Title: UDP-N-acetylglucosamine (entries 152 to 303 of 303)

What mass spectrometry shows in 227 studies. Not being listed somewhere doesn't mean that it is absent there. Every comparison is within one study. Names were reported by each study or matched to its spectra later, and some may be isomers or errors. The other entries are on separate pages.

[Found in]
- skeletal muscle (upper arm) (Mus musculus): 1 study
- 4T1 cells (Mus musculus): 1 study
- hematopoietic stem and progenitor cells (Mus musculus): 1 study
- activated B cells (Mus musculus): 1 study
- tumor-infiltrating neutrophils (Mus musculus): 1 study
- intestinal epithelial cells (Mus musculus): 1 study
- Fh1fl/fl cells (Mus musculus): 1 study
- Fh1-/- cells (Mus musculus): 1 study
- kidney epithelial cells (Mus musculus): 1 study
- mesenchymal stem cells (Mus musculus): 1 study
- blood CD8+ T cells (Mus musculus): 1 study
- spleen and lymph node CD8+ T cells (Mus musculus): 1 study
- peripheral blood mononuclear cells (Mus musculus): 1 study
- fetal brain (Mus musculus): 1 study
- fetal heart (Mus musculus): 1 study
- fetal liver (Mus musculus): 1 study
- HY19636 cells (Mus musculus): 1 study
- MEL cells (Mus musculus): 1 study
- erythroid progenitor cells (Mus musculus): 1 study
- embryonic liver (Mus musculus): 1 study
- CAR-T cells (Mus musculus): 1 study
- CD8 CAR-T cells (Mus musculus): 1 study
- bladder (Mus musculus): 1 study
- pancreas (Mus musculus): 1 study
- thymus (Mus musculus): 1 study
- tongue (Mus musculus): 1 study
- cortex (Mus musculus): 1 study
- white adipose tissue (Mus musculus): 1 study
- bone marrow-derived macrophages (Mus musculus with Escherichia coli): 1 study
- gastrocnemius muscle (Mus musculus): 1 study
- extensor digitorum longus muscle (Mus musculus): 1 study
- soleus muscle (Mus musculus): 1 study
- 3T3-L1 cells (Mus musculus): 1 study
- natural killer cells (Mus musculus): 1 study
- astrocytes (Mus musculus): 1 study
- small cell lung cancer cells (Mus musculus): 1 study
- colon (Mus musculus): 1 study
- skeletal muscle (Oryctolagus cuniculus): 1 study
- cultured cells (Plasmodium falciparum): 1 study
- infected red blood cells (Plasmodium falciparum): 1 study
- cultured cells (Prochlorococcus marinus): 1 study
- cultured cells (Prochlorococcus marinus with Prochlorococcus phage P-SSP7): 1 study
- fruit (Prunus armeniaca): 1 study
- duodenum (Rattus norvegicus): 1 study
- ileum (Rattus norvegicus): 1 study
- placenta (Rattus norvegicus): 1 study
- retina (Rattus norvegicus): 1 study
- renal medulla (Rattus norvegicus): 1 study
- blood serum (Rattus norvegicus): 1 study
- esophageal epithelium (Rattus norvegicus): 1 study
- blood plasma (Rattus norvegicus): 1 study
- hippocampus (Rattus norvegicus): 1 study
- gastrocnemius muscle (Rattus norvegicus): 1 study
- kidney (Rattus norvegicus): 1 study
- lung (Rattus norvegicus): 1 study
- brown adipose tissue (Rattus norvegicus): 1 study
- white adipose tissue (Rattus norvegicus): 1 study
- right atrium (Rattus norvegicus): 1 study
- cultured cells (Sinorhizobium meliloti): 1 study
- cultured cells (Toxoplasma gondii): 1 study
- tachyzoites (Toxoplasma gondii): 1 study
- cultured cells (Trypanosoma brucei brucei): 1 study
- tadpole (Xenopus tropicalis): 1 study
- tail (Xenopus tropicalis): 1 study
- whole tadpole (Xenopus tropicalis): 1 study
- gut (microbial community with Mus musculus): 1 study
- small intestine contents (microbial community with Mus musculus): 1 study
- cecal contents (microbial community with Mus musculus): 1 study
- lake water column (microbial community): 1 study

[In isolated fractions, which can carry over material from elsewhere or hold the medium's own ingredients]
- cultured cells, culture medium (Blautia coccoides): 1 study
- cultured cells, culture medium (Escherichia coli): 1 study
- lymphoblastoid cell lines, culture medium (Homo sapiens): 1 study
- heart interstitial fluid, interstitial fluid (Mus musculus): 1 study
- kidney interstitial fluid, interstitial fluid (Mus musculus): 1 study
- liver interstitial fluid, interstitial fluid (Mus musculus): 1 study
- lung interstitial fluid, interstitial fluid (Mus musculus): 1 study
- mesenchymal stem cells, cytosol (Mus musculus): 1 study
- mesenchymal stem cells, mitochondria (Mus musculus): 1 study
- culture medium (Mus musculus): 1 study
- reactor water, culture medium (microbial community): 1 study

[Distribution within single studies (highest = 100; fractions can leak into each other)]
- Mus musculus: liver 100, kidney 77, lung 43, heart 25
- Mus musculus: liver interstitial fluid interstitial fluid 100, heart interstitial fluid interstitial fluid 28, kidney interstitial fluid interstitial fluid 11, lung interstitial fluid interstitial fluid 8

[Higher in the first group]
- MDI differentiation day 4 vs undifferentiated [mouse 3T3-L1 cells]: 2.2-fold (n=3)
- day 7 of differentiation vs day 0, control siRNA [mouse 3T3-L1 cells]: 1.9-fold (n=3)
- doxycycline (endogenous NRF2 knockdown, full-length NRF2 rescue) vs no doxycycline [human A549 lung cancer cells with doxycycline-inducible NRF2 shRNA and shRNA-resistant full-length NRF2]: 1.9-fold (n=4)
- A-485 vs DMSO, both with doxycycline [human A549 lung cancer cells with doxycycline-inducible NRF2 shRNA and luciferase control]: 2-fold (n=4)
- 5 uM Fasnall vs untreated [human BT-474 breast cancer cells (intracellular metabolites)]: 1.8-fold (n=3)
- 14SM colonization vs germ-free, both on fiber-rich diet [cecal contents of BALB/c mice colonized with a 14-member synthetic human gut microbiota vs cecal contents of germ-free BALB/c mice]: 6.3-fold (n=4)
- intestinal epithelium-specific TIGAR knockout vs wild type, both with DSS [colon tissue of TIGAR-floxed mice]: 1.7-fold (n=3)
- 15 h after SAM withdrawal vs 0 h [SAM1 SAM2 double-knockout Saccharomyces cerevisiae cells (CEN.PK)]: 1.6-fold (n=3)
- 0.15 mM MnCl2 for 60 min vs untreated, mneP mneS deletion [Bacillus subtilis CU1065 cells grown in LB]: 10-fold (n=3)
- 0.15 mM MnCl2 for 60 min vs untreated, yqgC sodA deletion [Bacillus subtilis CU1065 cells grown in LB]: 4.6-fold (n=3)
- SHIN1 plus inosine vs SHIN1 alone (48 h) [lineage-depleted erythroid progenitor cells from E14.5 mouse fetal liver, expanded in culture]: 2.3-fold (n=3)
- high-cellulose purified diet with 1.9% inulin vs low-fiber purified diet, both with anti-PD-1 [feces of female C57BL/6J mice bearing subcutaneous tumors]: 8-fold (n=6)
- high-cellulose purified diet with 8% inulin vs low-fiber purified diet, both with anti-PD-1 [feces of female C57BL/6J mice bearing subcutaneous tumors]: 13-fold (n=6)
- 7 days hindlimb immobilization vs control [gastrocnemius muscle of 11-week-old male C57BL/6J mice]: 1.6-fold (n=4)
- BAY 2402234 vs DMSO, in IDH1 R132H cells [human HOG oligodendroglioma cells expressing IDH1 R132H]: 1.7-fold (n=8)
- DCVC (6 h) vs untreated [human HTR-8/SVneo trophoblast cells]: 1.5-fold (n=5)
- DCVC (12 h) vs untreated [human HTR-8/SVneo trophoblast cells]: 2.3-fold (n=5)
- P. falciparum-infected vs uninfected red blood cells, both untreated [magnetically purified Plasmodium falciparum 3D7 trophozoite-infected human red blood cells vs uninfected human red blood cells]: 2-fold (n=3, technical repeats)
- GF109203X (5 µM, 6 days) vs vehicle, both in 100 nM folic acid [human K562 cells]: 1.7-fold (n=4)
- high-fat diet with 1.5% BHA vs high-fat diet alone [liver of adult male and female C57BL/6J mice]: 2-fold (n=14)
- homocysteine medium (8 h) vs methionine medium [human MDA-MB-468 breast cancer cells]: 1.8-fold (n=4)
- homocysteine medium (12 h) vs methionine medium [human MDA-MB-468 breast cancer cells]: 1.8-fold (n=4)
- homocysteine medium (24 h) vs methionine medium [human MDA-MB-468 breast cancer cells]: 1.9-fold (n=4)
- 25 min ischemia with 30 min reperfusion vs non-ischemic control [right atrial tissue of ex vivo Langendorff-perfused rat hearts]: 5.8-fold (n=3)
- mdx/mTR vs wild type [tibialis anterior muscle of mice]: 1.5-fold (n=6)
- sodium fluoroacetate (500 µM, 3 d) vs solvent control [Toxoplasma gondii tachyzoites grown in human myotube cultures and filter-purified]: 5.2-fold (n=3)
- g6pdi vs DMSO [whole stage 41-43 Xenopus tropicalis tadpoles]: 1.6-fold (n=3)

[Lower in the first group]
- antimycin and myxothiazol (24 h) vs ethanol vehicle, in wild-type cells [human 143B osteosarcoma cells]: 3.5-fold (n=3)
- Idh3b siRNA vs control siRNA, day 7 of differentiation [mouse 3T3-L1 cells]: 2-fold (n=3)
- ranolazine vs no ranolazine in vemurafenib-resistant cells [human A375 melanoma cells]: 1.7-fold (n=4)
- LPS + IFN-gamma (18 h) vs untreated, in Hif1a knockout cells [bone marrow-derived macrophages from mice]: 2.9-fold (n=4)
- killed Citrobacter rodentium (4 h) vs untreated [bone marrow-derived macrophages from mice]: 1.6-fold (n=4)
- 40 uM Fasnall vs untreated [human BT-474 breast cancer cells (intracellular metabolites)]: 1.7-fold (n=3)
- G6pd knockout vs G6pd control [activated splenic naive CD8+ T cells from male C57BL/6J mice, cultured with anti-CD3, anti-CD28 and IL-2 for 24 h]: 20-fold (n=3)
- Pgd knockout vs Pgd flox/flox control [activated splenic CD8+ T cells from mice, cultured 24 h with anti-CD3, anti-CD28 and IL-2]: 2.3-fold (n=3)
- 36 °C vs 22 °C ambient temperature for 7 days [cecal contents of mice]: 1.6-fold (n=10)
- ridA Rid2 Rid7 triple knockout vs wild type [Salmonella enterica serovar Typhimurium cells grown in M9 minimal medium]: 1.6-fold (n=6)
- pSymA and pSymB double deletion vs wild type [intracellular metabolites of Sinorhizobium meliloti Rm2011 cells grown in M9 minimal medium with sucrose]: 1.6-fold (n=5)
- 0.15 mM MnCl2 vs untreated [Bacillus subtilis mneP mneS mutant cells grown in LB]: 5.6-fold (n=3)
- 0.15 mM MnCl2 vs untreated [Bacillus subtilis yqgC sodA double mutant cells grown in LB]: 4.1-fold (n=3)
- yqgC sodA mutant vs wild type, both with 0.15 mM MnCl2 [Bacillus subtilis yqgC sodA double mutant cells grown in LB vs Bacillus subtilis CU1065 cells grown in LB]: 6.1-fold (n=3)
- 0.15 mM MnCl2 for 60 min vs untreated, sodA deletion [Bacillus subtilis CU1065 cells grown in LB]: 1.6-fold (n=3)
- 0.15 mM MnCl2 for 60 min vs untreated, yqgC deletion [Bacillus subtilis CU1065 cells grown in LB]: 2.2-fold (n=3)
- high-dose P-SSP7 infection vs no virus, 24 h [non-axenic Prochlorococcus MED4 cultures with associated heterotrophic bacteria]: 3-fold (n=3)
- high-dose P-SSP7 infection vs no virus, 36 h [non-axenic Prochlorococcus MED4 cultures with associated heterotrophic bacteria]: 7.3-fold (n=3)
- high-dose P-SSP7 infection vs no virus, 48 h [non-axenic Prochlorococcus MED4 cultures with associated heterotrophic bacteria]: 18-fold (n=3)
- spent medium after 24 h with cells vs unspent medium, in TIFM [Tumor Interstitial Fluid Medium (TIFM) for culturing mouse pancreatic ductal adenocarcinoma cells]: quantified only in TIFM unspent (n=6)
- SHIN1 (48 h) vs vehicle [lineage-depleted erythroid progenitor cells from E14.5 mouse fetal liver, expanded in culture]: 2.7-fold (n=3)
- DON vs untreated [HY19636 mouse pancreatic ductal adenocarcinoma cells]: 16-fold (n=3)
- rapamycin-induced PfGNA1 knockout vs DMSO control [P. falciparum II3 gna1-3xHA-loxP parasites in infected human red blood cells, schizont stage]: 2.5-fold (n=4)
- Dars2 knockout vs control, both Dars2 fl/fl mice given tamoxifen [intestinal epithelial cells from the proximal small intestine of adult Dars2 fl/fl mice]: 2.8-fold (n=8)
- 1000 nM methotrexate (24 h) vs vehicle [human K562 cells]: 1.6-fold (n=10)
- SHIN1 (1.25 uM, 48 h) vs vehicle, both in 2000 nM folic acid [human K562 cells]: 2.1-fold (n=3)
- old vs young mice, both injected with PBS [kidney of male C57BL/6J mice]: 2.7-fold (n=4)
- ndufs2-/- vs wild type [whole 7-day-old zebrafish larvae]: 2.1-fold (n=3)
- intermittent fasting vs ad libitum feeding, in Tbx3 knockout mice [liver of adult mice]: 1.6-fold (n=3)
- AICAR (500 nM) vs vehicle, both in 2000 nM folic acid [mouse erythroleukemia (MEL) cells]: 2-fold (n=3)
- 4 °C with agitation vs 22 °C with agitation, day 14 of storage [donated human platelet concentrates in plasma]: 1.7-fold (n=8)
- ASCL1-high neuroendocrine floaters vs ASCL1-low non-neuroendocrine stickers [small cell lung cancer cells derived from Rb1/Trp53 floxed (RP) mouse tumours]: 2.9-fold (n=10)
- cows with metritis vs matched cows without metritis, on the day of metritis diagnosis [uterine fluid of Holstein dairy cows]: 2.5-fold (n=52)
- human IMPDH2 S160del overexpression vs uninjected [whole stage 41 Xenopus tropicalis tadpoles]: 1.5-fold (n=5)

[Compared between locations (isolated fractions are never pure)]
- kidney vs liver [Mus musculus]: 1.6-fold lower (n=3)
- kidney vs heart [Mus musculus]: 2.1-fold higher (n=8)
- kidney vs heart interstitial fluid [Mus musculus interstitial fluid]: 3.1-fold lower (n=8)
- liver vs kidney [Mus musculus]: 2.1-fold higher (n=3)
- liver vs heart [Mus musculus]: 3.3-fold higher (n=8)
- liver vs heart interstitial fluid [Mus musculus interstitial fluid]: 2.5-fold higher (n=8)
- lung vs heart [Mus musculus]: 1.6-fold higher (n=7)
- lung vs heart interstitial fluid [Mus musculus interstitial fluid]: 2.5-fold lower (n=8)
- tumor interstitial fluid vs plasma [Mus musculus]: 16-fold higher (n=14)